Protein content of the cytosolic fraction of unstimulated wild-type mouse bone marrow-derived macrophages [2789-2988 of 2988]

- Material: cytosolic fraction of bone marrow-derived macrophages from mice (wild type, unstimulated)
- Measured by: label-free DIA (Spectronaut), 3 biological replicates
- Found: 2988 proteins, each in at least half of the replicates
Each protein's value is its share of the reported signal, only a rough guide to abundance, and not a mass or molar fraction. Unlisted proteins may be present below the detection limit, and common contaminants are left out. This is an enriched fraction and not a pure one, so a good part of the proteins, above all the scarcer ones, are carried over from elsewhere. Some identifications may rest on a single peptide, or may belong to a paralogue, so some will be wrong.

gene	protein_id	protein_name	abundance (ppm)	seen_in
Fuca2	Q99KR8	Plasma alpha-L-fucosidase	3.2	3/3
Gatd3	Q9D172	Glutamine amidotransferase-like class 1 domain-containing protein 3, mitochondrial	3.2	3/3
Stat5b	P42232	Signal transducer and activator of transcription 5B	3.1	3/3
Phospho2	Q9D9M5	Pyridoxal phosphate phosphatase PHOSPHO2	3.1	3/3
Cd82	P40237	CD82 antigen	3.1	3/3
Ilkap	Q8R0F6	Integrin-linked kinase-associated serine/threonine phosphatase 2C	3.1	3/3
Fbxo33	Q8VE08	F-box only protein 33	3.1	3/3
Cog3	Q8CI04	Conserved oligomeric Golgi complex subunit 3	3.1	3/3
Nup37	Q9CWU9	Nucleoporin Nup37	3.1	3/3
Lrrc58	Q3UGP9	Leucine-rich repeat-containing protein 58	3.1	3/3
Npc1	O35604	NPC intracellular cholesterol transporter 1	3	3/3
Trim47	Q8C0E3	E3 ubiquitin-protein ligase TRIM47	3	3/3
Atp5f1c	Q91VR2	ATP synthase F(1) complex subunit gamma, mitochondrial	3	3/3
Tsfm	Q9CZR8	Elongation factor Ts, mitochondrial	3	3/3
Zfyve16	Q80U44	Zinc finger FYVE domain-containing protein 16	3	3/3
Arl6	O88848	ADP-ribosylation factor-like protein 6	3	3/3
Bphl	Q8R164	Serine hydrolase BPHL	3	3/3
Col1a2	Q01149	Collagen alpha-2(I) chain	2.9	3/3
Rgl2	Q61193	Ral guanine nucleotide dissociation stimulator-like 2	2.8	3/3
Trpc4ap	Q9JLV2	Short transient receptor potential channel 4-associated protein	2.8	3/3
Cdk17	Q8K0D0	Cyclin-dependent kinase 17	2.8	3/3
Stim1	P70302	Stromal interaction molecule 1	2.8	3/3
Mgmt	P26187	Methylated-DNA--protein-cysteine methyltransferase	2.8	3/3
Ifi204	P0DOV2	Interferon-activable protein 204	2.8	3/3
Rpusd2	Q149F1	Pseudouridylate synthase RPUSD2	2.8	3/3
Xrcc1	Q60596	DNA repair protein XRCC1	2.8	3/3
Dnal4	Q9DCM4	Dynein axonemal light chain 4	2.8	3/3
Tlr2	Q9QUN7	Toll-like receptor 2	2.8	3/3
Ncbp1	Q3UYV9	Nuclear cap-binding protein subunit 1	2.7	3/3
Fbxo21	Q8VDH1	F-box only protein 21	2.7	3/3
Luc7l3	Q5SUF2	Luc7-like protein 3	2.7	3/3
Trim21	Q62191	E3 ubiquitin-protein ligase TRIM21	2.7	3/3
Rab43	Q8CG50	Ras-related protein Rab-43	2.7	3/3
Suclg2	Q9Z2I8	Succinate--CoA ligase [GDP-forming] subunit beta, mitochondrial	2.7	3/3
Gnb1	P62874	Guanine nucleotide-binding protein G(I)/G(S)/G(T) subunit beta-1	2.6	3/3
Apoe	P08226	Apolipoprotein E	2.6	3/3
Eif4e2	Q8BMB3	Eukaryotic translation initiation factor 4E type 2	2.6	3/3
Hspbap1	Q8BK58	HSPB1-associated protein 1	2.5	3/3
Slfn8	B1ARD8	Schlafen family member 8	2.5	3/3
Dnajc2	P54103	DnaJ homolog subfamily C member 2	2.5	3/3
Tgfbi	P82198	Transforming growth factor-beta-induced protein ig-h3	2.5	3/3
Rbm7	Q9CQT2	RNA-binding protein 7	2.4	3/3
Dennd1a	Q8K382	DENN domain-containing protein 1A	2.4	3/3
Yju2	Q9D6J3	Splicing factor YJU2	2.4	3/3
Ly9	Q01965	T-lymphocyte surface antigen Ly-9	2.4	3/3
Itga4	Q00651	Integrin alpha-4	2.4	3/3
Urm1	Q9D2P4	Ubiquitin-related modifier 1	2.4	3/3
Trpv2	Q9WTR1	Transient receptor potential cation channel subfamily V member 2	2.4	3/3
Q8WUR0	Q8WUR0	Protein C19orf12 homolog	2.3	3/3
Cwf19l1	Q8CI33	CWF19-like protein 1	2.3	3/3
Stx3	Q64704	Syntaxin-3	2.3	3/3
Cdc23	Q8BGZ4	Cell division cycle protein 23 homolog	2.3	3/3
Copb1	Q9JIF7	Coatomer subunit beta	2.3	3/3
Fxyd5	P97808	FXYD domain-containing ion transport regulator 5	2.3	3/3
Bod1l	E9Q6J5	Biorientation of chromosomes in cell division protein 1-like 1	2.3	3/3
Commd9	Q8K2Q0	COMM domain-containing protein 9	2.3	3/3
Clip2	Q9Z0H8	CAP-Gly domain-containing linker protein 2	2.3	3/3
Chd5/Chd4	A2A8L1	Chromodomain-helicase-DNA-binding protein 5	2.3	3/3
Naprt	Q8CC86	Nicotinate phosphoribosyltransferase	2.2	3/3
Seh1l	Q8R2U0	Nucleoporin SEH1	2.2	3/3
Evi2a	P20934	Protein EVI2A	2.2	3/3
Smox	Q99K82	Spermine oxidase	2.1	3/3
Bag5	Q8CI32	BAG family molecular chaperone regulator 5	2.1	3/3
Plin2	P43883	Perilipin-2	2.1	3/3
Ssh3	Q8K330	Protein phosphatase Slingshot homolog 3	2.1	3/3
Rbis	Q0VG62	Ribosomal biogenesis factor	2.1	3/3
Crcp	O35427	DNA-directed RNA polymerase III subunit RPC9	2	3/3
Hdac2	P70288	Histone deacetylase 2	2	3/3
Msh2	P43247	DNA mismatch repair protein Msh2	2	3/3
Acin1	Q9JIX8	Apoptotic chromatin condensation inducer in the nucleus	2	3/3
Cd300ld3	Q6SJQ5	CMRF35-like molecule 3	2	3/3
Med30	Q9CQI9	Mediator of RNA polymerase II transcription subunit 30	1.9	3/3
C9orf72	Q6DFW0	Guanine nucleotide exchange factor C9orf72 homolog	1.9	3/3
Slc7a5	Q9Z127	Large neutral amino acids transporter small subunit 1	1.9	3/3
Nup160	Q9Z0W3	Nuclear pore complex protein Nup160	1.9	3/3
Pcif1	P59114	mRNA (2'-O-methyladenosine-N(6)-)-methyltransferase	1.9	3/3
Mis12	Q9CY25	Protein MIS12 homolog	1.9	3/3
Slfn5	Q8CBA2	Schlafen family member 5	1.9	3/3
Rab12	P35283	Ras-related protein Rab-12	1.9	3/3
Ranbp2	Q9ERU9	E3 SUMO-protein ligase RanBP2	1.9	3/3
Spsb2	O88838	SPRY domain-containing SOCS box protein 2	1.9	3/3
Ythdf3	Q8BYK6	YTH domain-containing family protein 3	1.9	3/3
Rbck1	Q9WUB0	RanBP-type and C3HC4-type zinc finger-containing protein 1	1.8	3/3
Lcmt2	Q8BYR1	tRNA wybutosine-synthesizing protein 4	1.8	3/3
Nudt15	Q8BG93	Nucleotide triphosphate diphosphatase NUDT15	1.8	3/3
Ecd	Q9CS74	Protein ecdysoneless homolog	1.8	3/3
Ubr5	Q80TP3	E3 ubiquitin-protein ligase UBR5	1.8	3/3
Nfya	P23708	Nuclear transcription factor Y subunit alpha	1.8	3/3
Uhrf1	Q8VDF2	E3 ubiquitin-protein ligase UHRF1	1.8	3/3
Rad9a	Q9Z0F6	Cell cycle checkpoint control protein RAD9A	1.7	3/3
Fcgr2	P08101	Low affinity immunoglobulin gamma Fc region receptor II	1.7	3/3
Pmpca	Q9DC61	Mitochondrial-processing peptidase subunit alpha	1.7	3/3
Hint2	Q9D0S9	Adenosine 5'-monophosphoramidase HINT2	1.7	3/3
Arhgap6	O54834	Rho GTPase-activating protein 6	1.7	3/3
Aar2	Q9D2V5	Protein AAR2 homolog	1.7	3/3
Slc44a2	Q8BY89	Choline transporter-like protein 2	1.7	3/3
Rimoc1	Q8BR90	RAB7A-interacting MON1-CCZ1 complex subunit 1	1.7	2/3
Dlst	Q9D2G2	Dihydrolipoyllysine-residue succinyltransferase component of 2-oxoglutarate dehydrogenase complex, mitochondrial	1.7	3/3
Itch	Q8C863	E3 ubiquitin-protein ligase Itchy	1.7	3/3
Custos	Q3UY34	Protein CUSTOS	1.7	3/3
Gas7	Q60780	Growth arrest-specific protein 7	1.6	3/3
Prkrip1	Q9CWV6	PRKR-interacting protein 1	1.6	3/3
Mefv	Q9JJ26	Pyrin	1.6	3/3
Polr2d	Q9D7M8	DNA-directed RNA polymerase II subunit RPB4	1.6	3/3
Mtmr7	Q9Z2C9	Phosphatidylinositol-3-phosphate phosphatase MTMR7	1.6	2/3
Fggy	A2AJL3	FGGY carbohydrate kinase domain-containing protein	1.6	3/3
Cdca3	Q99M54	Cell division cycle-associated protein 3	1.6	3/3
Hmgn2	P09602	Non-histone chromosomal protein HMG-17	1.5	3/3
Atg10	Q8R1P4	Ubiquitin-like-conjugating enzyme ATG10	1.5	3/3
Gtf2f1	Q3THK3	General transcription factor IIF subunit 1	1.5	3/3
U2af1	Q9D883	Splicing factor U2AF 35 kDa subunit	1.5	3/3
Col1a1	P11087	Collagen alpha-1(I) chain	1.5	3/3
Cdk9	Q99J95	Cyclin-dependent kinase 9	1.5	3/3
Dusp12	Q9D0T2	Dual specificity protein phosphatase 12	1.5	3/3
Tufm	Q8BFR5	Elongation factor Tu, mitochondrial	1.4	3/3
Peak1	Q69Z38	Inactive tyrosine-protein kinase PEAK1	1.4	3/3
Ercc1	P07903	DNA excision repair protein ERCC-1	1.4	3/3
Bst2	Q8R2Q8	Bone marrow stromal antigen 2	1.3	3/3
Bcl2l13	P59017	Bcl-2-like protein 13	1.3	3/3
Cd81	P35762	CD81 antigen	1.3	3/3
Cd40	P27512	Tumor necrosis factor receptor superfamily member 5	1.2	3/3
Prmt7	Q922X9	Protein arginine N-methyltransferase 7	1.2	3/3
Lamtor5	Q9D1L9	Ragulator complex protein LAMTOR5	1.2	3/3
Atp2b4	Q6Q477	Plasma membrane calcium-transporting ATPase 4	1.2	3/3
Mcee	Q9D1I5	Methylmalonyl-CoA epimerase, mitochondrial	1.2	3/3
Knstrn	Q9D9Z1	Small kinetochore-associated protein	1.1	3/3
Fam177a1	Q8BR63	Protein FAM177A1	1.1	3/3
Lat2	Q9JHL0	Linker for activation of T-cells family member 2	1.1	3/3
Arfip2	Q8K221	Arfaptin-2	1	3/3
Mbp	P04370	Myelin basic protein	1	3/3
Entpd1	P55772	Ectonucleoside triphosphate diphosphohydrolase 1	1	3/3
Gstt1	Q64471	Glutathione S-transferase theta-1	0.99	3/3
Numa1	E9Q7G0	Nuclear mitotic apparatus protein 1	0.98	3/3
Spc25	Q3UA16	Kinetochore protein Spc25	0.98	3/3
Selenof	Q9ERR7	Selenoprotein F	0.94	3/3
Ly86	O88188	Lymphocyte antigen 86	0.94	3/3
Selenom	Q8VHC3	Selenoprotein M	0.93	3/3
Pum1	Q80U78	Pumilio homolog 1	0.91	3/3
Rfc5	Q9D0F6	Replication factor C subunit 5	0.88	3/3
Srp14	P16254	Signal recognition particle 14 kDa protein	0.87	3/3
Slc44a1	Q6X893	Choline transporter-like protein 1	0.86	2/3
Meak7	Q8K0P3	MTOR-associated protein MEAK7	0.85	3/3
Nup54	Q8BTS4	Nuclear pore complex protein Nup54	0.83	2/3
Nfkbie	O54910	NF-kappa-B inhibitor epsilon	0.81	3/3
Smg5	Q6ZPY2	Nonsense-mediated mRNA decay factor SMG5	0.79	3/3
Rbm39	Q8VH51	RNA-binding protein 39	0.74	3/3
Ifi211	P0DOV1	Interferon-activable protein 211	0.72	3/3
Anln	Q8K298	Anillin	0.7	3/3
Washc1	Q8VDD8	WASH complex subunit 1	0.7	3/3
Afdn	Q9QZQ1	Afadin	0.69	3/3
Tdp1	Q8BJ37	Tyrosyl-DNA phosphodiesterase 1	0.68	3/3
Slc23a2	Q9EPR4	Solute carrier family 23 member 2	0.68	3/3
H2-Ab1	P14483	H-2 class II histocompatibility antigen, A beta chain	0.65	3/3
Mt1	P02802	Metallothionein-1	0.61	2/3
Pccb	Q99MN9	Propionyl-CoA carboxylase beta chain, mitochondrial	0.61	3/3
Msrb2	Q78J03	Methionine-R-sulfoxide reductase B2, mitochondrial	0.6	3/3
Ppfibp2	O35711	Liprin-beta-2	0.59	2/3
Reep5	Q60870	Receptor expression-enhancing protein 5	0.58	3/3
Mthfd2	P18155	Bifunctional methylenetetrahydrofolate dehydrogenase/cyclohydrolase, mitochondrial	0.58	2/3
Aurkb	O70126	Aurora kinase B	0.55	3/3
Osbpl8	B9EJ86	Oxysterol-binding protein-related protein 8	0.54	3/3
Pfkm	P47857	ATP-dependent 6-phosphofructokinase, muscle type	0.53	2/3
Sdhb	Q9CQA3	Succinate dehydrogenase [ubiquinone] iron-sulfur subunit, mitochondrial	0.49	3/3
Mtfr1l	Q9CWE0	Mitochondrial fission regulator 1-like	0.49	2/3
Samd9l	Q69Z37	Sterile alpha motif domain-containing protein 9-like	0.48	3/3
Med11	Q9D8C6	Mediator of RNA polymerase II transcription subunit 11	0.47	3/3
Rnf25	Q9QZR0	E3 ubiquitin-protein ligase RNF25	0.46	3/3
Bysl	O54825	Bystin	0.46	3/3
Parvg	Q9ERD8	Gamma-parvin	0.39	2/3
Gvin1	Q80SU7	Interferon-induced very large GTPase 1	0.39	3/3
Ccdc88a	Q5SNZ0	Girdin	0.35	3/3
Pak1ip1	Q9DCE5	p21-activated protein kinase-interacting protein 1	0.35	3/3
Phf11	A6H5X4	PHD finger protein 11	0.32	3/3
Wipi2	Q80W47	WD repeat domain phosphoinositide-interacting protein 2	0.32	3/3
Cd180	Q62192	CD180 antigen	0.31	3/3
Fbxw11	Q5SRY7	F-box/WD repeat-containing protein 11	0.26	3/3
Arsa	P50428	Arylsulfatase A	0.25	2/3
Dnmt3a	O88508	DNA (cytosine-5)-methyltransferase 3A	0.2	2/3
Rsad2	Q8CBB9	S-adenosylmethionine-dependent nucleotide dehydratase RSAD2	0.16	2/3
Mettl5	Q8K1A0	rRNA N(6)-adenosine-methyltransferase METTL5	0.14	2/3
Znf622	Q91VY9	Cytoplasmic 60S subunit biogenesis factor ZNF622	0.13	2/3
Otof	Q9ESF1	Otoferlin	0.12	2/3
Rpl21	O09167	Large ribosomal subunit protein eL21	0.1	2/3
Armc1	Q9D7A8	Armadillo repeat-containing protein 1	0.077	3/3
Ndufv2	Q9D6J6	NADH dehydrogenase [ubiquinone] flavoprotein 2, mitochondrial	0.074	2/3
Alk	P97793	ALK tyrosine kinase receptor	0.034	2/3
Timeless	Q9R1X4	Protein timeless homolog	0.0084	3/3
Ifi205a	Q8CGE8	Interferon-activable protein 205-A	0.0076	2/3
Aktip	Q64362	AKT-interacting protein	0.0045	3/3
Strip1/Strip2	Q8C079	Striatin-interacting protein 1	0.0044	3/3
Nemf	Q8CCP0	Ribosome quality control complex subunit NEMF	0.0042	2/3
Map3k7	Q62073	Mitogen-activated protein kinase kinase kinase 7	0.0025	3/3
Eif1ax	Q8BMJ3	Eukaryotic translation initiation factor 1A, X-chromosomal	0.0024	3/3
Ska3	Q8C263	SKA complex subunit 3	0.0017	3/3
Morc3	F7BJB9	MORC family CW-type zinc finger protein 3	0.0017	3/3
Dis3l	Q8C0S1	DIS3-like exonuclease 1	0.0014	2/3
Klhdc10	Q6PAR0	Kelch domain-containing protein 10	0.0012	3/3
Fam111a	Q9D2L9	Serine protease FAM111A	0.001	3/3
Dnmt1	P13864	DNA (cytosine-5)-methyltransferase 1	0.00085	2/3
Dhrs11	Q3U0B3	Dehydrogenase/reductase SDR family member 11	0.00081	2/3